**Danio rerio CD68 molecule (si:ch211-212k18.7) [ENSDARP00000072334]**

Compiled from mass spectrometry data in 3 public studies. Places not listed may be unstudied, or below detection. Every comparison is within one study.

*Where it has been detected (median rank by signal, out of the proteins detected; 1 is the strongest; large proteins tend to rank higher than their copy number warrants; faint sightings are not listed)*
  atrium  rank 2100 of 5300 (1 study)
  larva  rank 2400 of 6000 (1 study)
  ventricle  rank 2500 of 5000 (1 study)
  embryo  rank 3600 of 7700 (1 study)